== Vacuolar protein sorting-associated protein 3, putative (PF3D7_1423800), Plasmodium falciparum [Q8ILL4] ==

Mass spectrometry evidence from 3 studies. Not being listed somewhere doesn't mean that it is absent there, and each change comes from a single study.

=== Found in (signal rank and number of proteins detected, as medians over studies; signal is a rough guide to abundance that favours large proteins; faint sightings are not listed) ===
- gametocytes: rank 1400 of 4300 (1 study)
- cultured cells: rank 1700 of 3800 (2 studies, 1500 to 1800)
- asexual blood stage (Plasmodium falciparum with Homo sapiens): rank 3800 of 5900 (1 study)